Metabolites identified in human stool by untargeted LC-MS/MS

Stool from human donors was analysed by reversed-phase liquid chromatography with tandem mass spectrometry in positive ion mode. The samples come from a study of gut microbes and their metabolites in relation to type 1 diabetes. Compounds were named by matching fragment spectra to reference libraries, so the list covers only molecules that ionise well and have library matches.

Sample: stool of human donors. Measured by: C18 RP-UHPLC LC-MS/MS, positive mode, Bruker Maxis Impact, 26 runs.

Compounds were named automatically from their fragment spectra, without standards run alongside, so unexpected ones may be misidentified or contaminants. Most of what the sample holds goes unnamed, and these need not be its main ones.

Phenylalanine: found in 20 of 26 runs
12-Ketolithocholic acid: found in 10 of 26 runs
Tyrosine: found in 8 of 26 runs
Tryptophan: found in 6 of 26 runs
Piperine: found in 2 of 26 runs
Riboflavin: found in 2 of 26 runs
Tetrahydroharman-3-carboxylic acid: found in 2 of 26 runs
Tomatidine: found in 2 of 26 runs
Urocanic acid: found in 2 of 26 runs

Alongside aromatic amino acids, the list includes 12-ketolithocholic acid, a secondary bile acid made when gut bacteria modify host bile acids. Piperine from black pepper and tomatidine from tomato are dietary compounds, so their detection depends on what donors ate.